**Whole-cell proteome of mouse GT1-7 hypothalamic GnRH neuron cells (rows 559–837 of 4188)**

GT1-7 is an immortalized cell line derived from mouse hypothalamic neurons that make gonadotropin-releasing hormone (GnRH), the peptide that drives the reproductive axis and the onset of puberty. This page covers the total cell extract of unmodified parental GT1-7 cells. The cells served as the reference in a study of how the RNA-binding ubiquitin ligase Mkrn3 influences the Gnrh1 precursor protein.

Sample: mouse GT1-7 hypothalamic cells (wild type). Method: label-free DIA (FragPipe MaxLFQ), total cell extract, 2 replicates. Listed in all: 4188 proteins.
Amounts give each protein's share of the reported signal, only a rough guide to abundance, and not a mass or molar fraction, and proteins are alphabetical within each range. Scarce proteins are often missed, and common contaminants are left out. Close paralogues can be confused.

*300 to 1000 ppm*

| gene | name |
| --- | --- |
| Csnk2b | Casein kinase II subunit beta |
| Flot1 | Flotillin-1 |
| H3c1 | Histone H3.1 |
| Magoh | Protein mago nashi homolog |
| Puf60 | Poly(U)-binding-splicing factor PUF60 |
| Rab10 | Ras-related protein Rab-10 |

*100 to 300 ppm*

| gene | name |
| --- | --- |
| Aars1 | Alanine--tRNA ligase, cytoplasmic |
| Acaa1a | 3-ketoacyl-CoA thiolase A, peroxisomal |
| Acadsb | Short/branched chain specific acyl-CoA dehydrogenase, mitochondrial |
| Acin1 | Apoptotic chromatin condensation inducer in the nucleus |
| Acot2 | Acyl-coenzyme A thioesterase 2, mitochondrial |
| Acsl3 | Fatty acid CoA ligase Acsl3 |
| Anp32b | Acidic leucine-rich nuclear phosphoprotein 32 family member B |
| Anxa1 | Annexin A1 |
| Ap1b1 | AP-1 complex subunit beta-1 |
| Ap2b1 | AP-2 complex subunit beta |
| Ap2s1 | AP-2 complex subunit sigma |
| Aprt | Adenine phosphoribosyltransferase |
| Arf4 | ADP-ribosylation factor 4 |
| Arf5 | ADP-ribosylation factor 5 |
| Arhgdib | Rho GDP-dissociation inhibitor 2 |
| Arl8b | ADP-ribosylation factor-like protein 8B |
| Arsb | Arylsulfatase B |
| Atl3 | Atlastin-3 |
| Atp1b3 | Sodium/potassium-transporting ATPase subunit beta-3 |
| Atp5f1d | ATP synthase F(1) complex subunit delta, mitochondrial |
| Atp5f1e | ATP synthase F(1) complex subunit epsilon, mitochondrial |
| Atp5mj | ATP synthase F(0) complex subunit j, mitochondrial |
| Atp5mk | ATP synthase F(0) complex subunit k, mitochondrial |
| Atp6ap1 | V-type proton ATPase subunit S1 |
| Atp6v1g1 | V-type proton ATPase subunit G 1 |
| Bak1 | Bcl-2 homologous antagonist/killer |
| Banf1 | Barrier-to-autointegration factor |
| Ca14 | Carbonic anhydrase 14 |
| Cadm1 | Cell adhesion molecule 1 |
| Cap1 | Adenylyl cyclase-associated protein 1 |
| Caprin1 | Caprin-1 |
| Capza1 | F-actin-capping protein subunit alpha-1 |
| Capza2 | F-actin-capping protein subunit alpha-2 |
| Ccar1 | Cell division cycle and apoptosis regulator protein 1 |
| Cct2 | T-complex protein 1 subunit beta |
| Cct3 | T-complex protein 1 subunit gamma |
| Cct4 | T-complex protein 1 subunit delta |
| Cct7 | T-complex protein 1 subunit eta |
| Cct8 | T-complex protein 1 subunit theta |
| Cd63 | CD63 antigen |
| Cdh2 | Cadherin-2 |
| Cdk1 | Cyclin-dependent kinase 1 |
| Cers2 | Ceramide synthase 2 |
| Chchd2 | Coiled-coil-helix-coiled-coil-helix domain-containing protein 2 |
| Chtop | Chromatin target of PRMT1 protein |
| Clic1 | Chloride intracellular channel protein 1 |
| Clpp | ATP-dependent Clp protease proteolytic subunit, mitochondrial |
| Clta | Clathrin light chain A |
| Cnpy4 | Protein canopy homolog 4 |
| Coa3 | Cytochrome c oxidase assembly factor 3 homolog, mitochondrial |
| Coro1b | Coronin-1B |
| Cox7a2 | Cytochrome c oxidase subunit 7A2, mitochondrial |
| Creg1 | Protein CREG1 |
| Crtap | Cartilage-associated protein |
| Cst3 | Cystatin-C |
| Cttn | Src substrate cortactin |
| Cxadr | Coxsackievirus and adenovirus receptor homolog |
| Cyp51a1 | Lanosterol 14-alpha demethylase |
| Dars1 | Aspartate--tRNA ligase, cytoplasmic |
| Dcakd | Dephospho-CoA kinase domain-containing protein |
| Ddah2 | Putative hydrolase DDAH2 |
| Degs1 | Sphingolipid delta(4)-desaturase DES1 |
| Dek | Protein DEK |
| Dkc1 | H/ACA ribonucleoprotein complex subunit DKC1 |
| Dlat | Dihydrolipoyllysine-residue acetyltransferase component of pyruvate dehydrogenase complex, mitochondrial |
| Dlst | Dihydrolipoyllysine-residue succinyltransferase component of 2-oxoglutarate dehydrogenase complex, mitochondrial |
| Dnajc3 | DnaJ homolog subfamily C member 3 |
| Dnpep | Aspartyl aminopeptidase |
| Dpysl3 | Dihydropyrimidinase-related protein 3 |
| Dstn | Destrin |
| Dut | Deoxyuridine 5'-triphosphate nucleotidohydrolase |
| Dync1h1 | Cytoplasmic dynein 1 heavy chain 1 |
| Eif2s2 | Eukaryotic translation initiation factor 2 subunit 2 |
| Eif2s3x | Eukaryotic translation initiation factor 2 subunit 3, X-linked |
| Eif3b | Eukaryotic translation initiation factor 3 subunit B |
| Eif3i | Eukaryotic translation initiation factor 3 subunit I |
| Eif5a | Eukaryotic translation initiation factor 5A-1 |
| Elob | Elongin-B |
| Eno3 | Beta-enolase |
| Enpp5 | Ectonucleotide pyrophosphatase/phosphodiesterase family member 5 |
| Epb41l3 | Band 4.1-like protein 3 |
| Eprs1 | Bifunctional glutamate/proline--tRNA ligase |
| Ergic1 | Endoplasmic reticulum-Golgi intermediate compartment protein 1 |
| Erlin2 | Erlin-2 |
| Ero1a | ERO1-like protein alpha |
| Erp44 | Endoplasmic reticulum resident protein 44 |
| Esyt1 | Extended synaptotagmin-1 |
| Etfdh | Electron transfer flavoprotein-ubiquinone oxidoreductase, mitochondrial |
| Ewsr1 | RNA-binding protein EWS |
| Fis1 | Mitochondrial fission 1 protein |
| Fkbp1a | Peptidyl-prolyl cis-trans isomerase FKBP1A |
| Fkbp4 | Peptidyl-prolyl cis-trans isomerase FKBP4 |
| Gar1 | H/ACA ribonucleoprotein complex subunit 1 |
| Gba1 | Lysosomal acid glucosylceramidase |
| Gfm1 | Elongation factor G, mitochondrial |
| Git2 | ARF GTPase-activating protein GIT2 |
| Glrx5 | Glutaredoxin-related protein 5, mitochondrial |
| Gls | Glutaminase kidney isoform, mitochondrial |
| Gnb1 | Guanine nucleotide-binding protein G(I)/G(S)/G(T) subunit beta-1 |
| Got1 | Aspartate aminotransferase, cytoplasmic |
| Gpd2 | Glycerol-3-phosphate dehydrogenase, mitochondrial |
| Gpi | Glucose-6-phosphate isomerase |
| Gsn | Gelsolin |
| Gstm2 | Glutathione S-transferase Mu 2 |
| Hccs | Holocytochrome c-type synthase |
| Hcfc1 | Host cell factor 1 |
| Hdgf | Hepatoma-derived growth factor |
| Hdlbp | Vigilin |
| Hint2 | Adenosine 5'-monophosphoramidase HINT2 |
| Hmga1 | High mobility group protein HMG-I/HMG-Y |
| Hmgn5 | High mobility group nucleosome-binding domain-containing protein 5 |
| Hmox1 | Heme oxygenase 1 |
| Hmox2 | Heme oxygenase 2 |
| Hspa1l | Heat shock 70 kDa protein 1-like |
| Hsph1 | Heat shock protein 105 kDa |
| Ilf3 | Interleukin enhancer-binding factor 3 |
| Itgav | Integrin alpha-V |
| Kpnb1 | Importin subunit beta-1 |
| Kras | GTPase KRas |
| Lamtor1 | Ragulator complex protein LAMTOR1 |
| Lamtor3 | Ragulator complex protein LAMTOR3 |
| Lap3 | Cytosol aminopeptidase |
| Lbr | Delta(14)-sterol reductase LBR |
| Ldlr | Low-density lipoprotein receptor |
| Lin7c | Protein lin-7 homolog C |
| Lmnb2 | Lamin-B2 |
| Lnpep | Leucyl-cystinyl aminopeptidase |
| Lrpprc | Leucine-rich PPR motif-containing protein, mitochondrial |
| Lsm2 | U6 snRNA-associated Sm-like protein LSm2 |
| Lsm3 | U6 snRNA-associated Sm-like protein LSm3 |
| Lsm4 | U6 snRNA-associated Sm-like protein LSm4 |
| Lsm8 | U6 snRNA-associated Sm-like protein LSm8 |
| Map6 | Microtubule-associated protein 6 |
| Mcu | Calcium uniporter protein, mitochondrial |
| Mdh1 | Malate dehydrogenase, cytoplasmic |
| Me2 | NAD-dependent malic enzyme, mitochondrial |
| Mlec | Malectin |
| Mrpl12 | Large ribosomal subunit protein bL12m |
| Mrps26 | Small ribosomal subunit protein mS26 |
| Mthfd2 | Bifunctional methylenetetrahydrofolate dehydrogenase/cyclohydrolase, mitochondrial |
| Mug1 | Murinoglobulin-1 |
| Myl12b | Myosin regulatory light chain 12B |
| Myo18a | Unconventional myosin-XVIIIa |
| Naxe | NAD(P)H-hydrate epimerase |
| Ncam1 | Neural cell adhesion molecule 1 |
| Ncln | BOS complex subunit NCLN |
| Ndufa8 | NADH dehydrogenase [ubiquinone] 1 alpha subcomplex subunit 8 |
| Ndufb10 | NADH dehydrogenase [ubiquinone] 1 beta subcomplex subunit 10 |
| Ndufb5 | NADH dehydrogenase [ubiquinone] 1 beta subcomplex subunit 5, mitochondrial |
| Ndufb9 | NADH dehydrogenase [ubiquinone] 1 beta subcomplex subunit 9 |
| Ndufs1 | NADH-ubiquinone oxidoreductase 75 kDa subunit, mitochondrial |
| Neu1 | Sialidase-1 |
| Nnt | NAD(P) transhydrogenase, mitochondrial |
| Nop56 | Nucleolar protein 56 |
| Nop58 | Nucleolar protein 58 |
| Npc1 | NPC intracellular cholesterol transporter 1 |
| Nptn | Neuroplastin |
| Numa1 | Nuclear mitotic apparatus protein 1 |
| Ogdh | 2-oxoglutarate dehydrogenase complex component E1 |
| Ostc | Oligosaccharyltransferase complex subunit OSTC |
| P3h1 | Prolyl 3-hydroxylase 1 |
| Pa2g4 | Proliferation-associated protein 2G4 |
| Pdk3 | [Pyruvate dehydrogenase (acetyl-transferring)] kinase isozyme 3, mitochondrial |
| Pdlim1 | PDZ and LIM domain protein 1 |
| Pdlim5 | PDZ and LIM domain protein 5 |
| Pds5b | Sister chromatid cohesion protein PDS5 homolog B |
| Plaa | Phospholipase A-2-activating protein |
| Plbd2 | Putative phospholipase B-like 2 |
| Plec | Plectin |
| Plod1 | Procollagen-lysine,2-oxoglutarate 5-dioxygenase 1 |
| Plp2 | Proteolipid protein 2 |
| Prkaca | cAMP-dependent protein kinase catalytic subunit alpha |
| Prmt1 | Protein arginine N-methyltransferase 1 |
| Prpf4 | U4/U6 small nuclear ribonucleoprotein Prp4 |
| Prpf8 | Pre-mRNA-processing-splicing factor 8 |
| Psma2 | Proteasome subunit alpha type-2 |
| Psma4 | Proteasome subunit alpha type-4 |
| Psmb2 | Proteasome subunit beta type-2 |
| Psmb3 | Proteasome subunit beta type-3 |
| Psmc1 | 26S proteasome regulatory subunit 4 |
| Psmc2 | 26S proteasome regulatory subunit 7 |
| Psmc4 | 26S proteasome regulatory subunit 6B |
| Psmc5 | 26S proteasome regulatory subunit 8 |
| Psmc6 | 26S proteasome regulatory subunit 10B |
| Psmd1 | 26S proteasome non-ATPase regulatory subunit 1 |
| Psmd11 | 26S proteasome non-ATPase regulatory subunit 11 |
| Psmd14 | 26S proteasome non-ATPase regulatory subunit 14 |
| Psmd2 | 26S proteasome non-ATPase regulatory subunit 2 |
| Psmd4 | 26S proteasome non-ATPase regulatory subunit 4 |
| Psmd6 | 26S proteasome non-ATPase regulatory subunit 6 |
| Psmd7 | 26S proteasome non-ATPase regulatory subunit 7 |
| Psph | Phosphoserine phosphatase |
| Rab1a | Ras-related protein Rab-1A |
| Rab1b | Ras-related protein Rab-1B |
| Rab2a | Ras-related protein Rab-2A |
| Rab6a | Ras-related protein Rab-6A |
| Rab8a | Ras-related protein Rab-8A |
| Ranbp1 | Ran-specific GTPase-activating protein |
| Rbm14 | RNA-binding protein 14 |
| Rbm25 | RNA-binding protein 25 |
| Rcn2 | Reticulocalbin-2 |
| Reep5 | Receptor expression-enhancing protein 5 |
| Rfc3 | Replication factor C subunit 3 |
| Rhoc | Rho-related GTP-binding protein RhoC |
| Rnps1 | RNA-binding protein with serine-rich domain 1 |
| Rsl1d1 | Ribosomal L1 domain-containing protein 1 |
| Ruvbl1 | RuvB-like 1 |
| S100a4 | Protein S100-A4 |
| Safb | Scaffold attachment factor B1 |
| Sap18 | Histone deacetylase complex subunit SAP18 |
| Sars1 | Serine--tRNA ligase, cytoplasmic |
| Scarb2 | Lysosome membrane protein 2 |
| Scpep1 | Retinoid-inducible serine carboxypeptidase |
| Sdf2 | Stromal cell-derived factor 2 |
| Sdf2l1 | Stromal cell-derived factor 2-like protein 1 |
| Sec22b | Vesicle-trafficking protein SEC22b |
| Sec61b | Protein transport protein Sec61 subunit beta |
| Septin11 | Septin-11 |
| Septin7 | Septin-7 |
| Septin9 | Septin-9 |
| Sf1 | Splicing factor 1 |
| Sf3a1 | Splicing factor 3A subunit 1 |
| Sf3a2 | Splicing factor 3A subunit 2 |
| Sf3b1 | Splicing factor 3B subunit 1 |
| Sf3b2 | Splicing factor 3B subunit 2 |
| Sf3b5 | Splicing factor 3B subunit 5 |
| Sfxn3 | Sideroflexin-3 |
| Sh3bgrl3 | SH3 domain-binding glutamic acid-rich-like protein 3 |
| Slc25a1 | Tricarboxylate transport protein, mitochondrial |
| Slc25a11 | Mitochondrial 2-oxoglutarate/malate carrier protein |
| Slc25a24 | Mitochondrial adenyl nucleotide antiporter SLC25A24 |
| Slc27a3 | Long-chain fatty acid transport protein 3 |
| Slc4a2 | Anion exchange protein 2 |
| Slirp | SRA stem-loop-interacting RNA-binding protein, mitochondrial |
| Smarcc2 | SWI/SNF complex subunit SMARCC2 |
| Smu1 | WD40 repeat-containing protein SMU1 |
| Snd1 | Staphylococcal nuclease domain-containing protein 1 |
| Snrnp200 | U5 small nuclear ribonucleoprotein 200 kDa helicase |
| Snrpc | U1 small nuclear ribonucleoprotein C |
| Soat1 | Sterol O-acyltransferase 1 |
| Spcs2 | Signal peptidase complex subunit 2 |
| Sptbn1 | Spectrin beta chain, non-erythrocytic 1 |
| Srrm2 | Serine/arginine repetitive matrix protein 2 |
| Srsf10 | Serine/arginine-rich splicing factor 10 |
| Srsf5 | Serine/arginine-rich splicing factor 5 |
| Srsf9 | Serine/arginine-rich splicing factor 9 |
| Ssb | Lupus La protein homolog |
| Ssbp1 | Single-stranded DNA-binding protein, mitochondrial |
| Ssr1 | Translocon-associated protein subunit alpha |
| Ssrp1 | FACT complex subunit SSRP1 |
| St13 | Hsc70-interacting protein |
| Suclg1 | Succinate--CoA ligase [ADP/GDP-forming] subunit alpha, mitochondrial |
| Tagln | Transgelin |
| Tap1 | Antigen peptide transporter 1 |
| Tapbp | Tapasin |
| Tcp1 | T-complex protein 1 subunit alpha |
| Tenm3 | Teneurin-3 |
| Tex264 | Testis-expressed protein 264 homolog |
| Tfrc | Transferrin receptor protein 1 |
| Timm8b | Mitochondrial import inner membrane translocase subunit Tim8 B |
| Tln1 | Talin-1 |
| Top1 | DNA topoisomerase 1 |
| Top2a | DNA topoisomerase 2-alpha |
| Tpi1 | Triosephosphate isomerase |
| Ube2n | Ubiquitin-conjugating enzyme E2 N |
| Uqcrfs1 | Cytochrome b-c1 complex subunit Rieske, mitochondrial |
| Uqcrq | Cytochrome b-c1 complex subunit 8 |
| Urod | Uroporphyrinogen decarboxylase |
| Vamp3 | Vesicle-associated membrane protein 3 |
| Vars1 | Valine--tRNA ligase |
| Vps29 | Vacuolar protein sorting-associated protein 29 |
| Wdr1 | WD repeat-containing protein 1 |
| Ywhab | 14-3-3 protein beta/alpha |